**Arabidopsis thaliana RPL35 Large ribosomal subunit protein bL35c**

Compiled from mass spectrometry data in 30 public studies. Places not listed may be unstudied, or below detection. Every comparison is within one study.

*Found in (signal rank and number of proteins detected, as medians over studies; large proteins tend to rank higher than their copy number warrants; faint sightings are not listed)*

• rosette  #420 of 3800 (3 studies, 130 to 1300)
• whole plant  #550 of 4900 (3 studies, 460 to 1600)
• leaf  #840 of 3200 (4 studies, 640 to 1200)
• shoot  #1000 of 4400 (3 studies, 590 to 2000)
• seedling  #1400 of 4600 (10 studies, middle half 1000 to 1800)
• seedling (Arabidopsis thaliana with Actinacidiphila cocklensis)  #1400 of 2400 (1 study)
• seedling (Arabidopsis thaliana with Actinacidiphila bryophytorum)  #1500 of 2400 (1 study)

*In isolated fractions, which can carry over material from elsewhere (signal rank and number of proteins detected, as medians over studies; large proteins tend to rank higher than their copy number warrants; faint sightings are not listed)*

• seed, monosomes  #370 of 6300 (1 study)
• leaf, thylakoid membranes  #240 of 2000 (1 study)
• leaf, membranes  #340 of 1500 (1 study)
• leaf, cell wall  #500 of 2300 (1 study)

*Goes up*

• seeds of Arabidopsis thaliana accession Col-0; imbibed (48 h) vs freshly harvested seeds, polysomal fraction: 6.5x (n=3)

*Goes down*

• leaves of 28-day-old Arabidopsis thaliana plants; pNHP2 line vs wild type: 1.8x (n=3)
• leaves of 5-week-old Arabidopsis thaliana Col-0 plants; 8 h high light vs normal light: 1.8x (n=4)
• rosette leaves of 7-week-old Arabidopsis thaliana Col-0 plants grown in short days; gnat7 knockout vs wild type: 1.6x (n=4)
• roots of Arabidopsis thaliana Col-0 seedlings; 300 mM mannitol vs control, 6 h: quantified only in control 6 h (n=4)
• seeds of Arabidopsis thaliana accession Cvi-0 vs seeds of Arabidopsis thaliana accession Col-0; Cvi-0 vs Col-0, imbibed seeds, monosomal fraction: 12x (n=3)
• Arabidopsis thaliana Col-0 plants; nitrogen starvation vs control with nitrogen: 1.6x (n=4)
• Arabidopsis thaliana plants; nitrogen starvation vs control with nitrogen, in atg7 knockout: 2.5x (n=4)
• Arabidopsis thaliana plants; nitrogen starvation vs control with nitrogen, in atg8 nine-gene mutant: 2.8x (n=4)

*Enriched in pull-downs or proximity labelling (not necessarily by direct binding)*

• streptavidin pull-downs of biotinylated proteins from leaves of Arabidopsis thaliana plants; Tic22-TurboID vs no TurboID, Col-0, high light: quantified only in Tic22-TID Col-0 HL (n=3)
• streptavidin pull-downs from 10-day-old Arabidopsis thaliana seedlings; SR45-TurboID vs TurboID-YFP control: 2.3x (n=3)
• streptavidin pull-downs of biotinylated proteins from Arabidopsis thaliana seedlings expressing TurboID; ERC1-TurboID pull-down vs TurboID alone: 4.1x (n=3)
• streptavidin pull-downs from 7-day-old Arabidopsis thaliana seedlings expressing TurboID-Venus-ROP6 vs streptavidin pull-downs from 7-day-old Arabidopsis thaliana seedlings expressing TurboID-YFP; TurboID-ROP6 pull-down vs TurboID-YFP alone, both IAA-treated: 7x (n=3)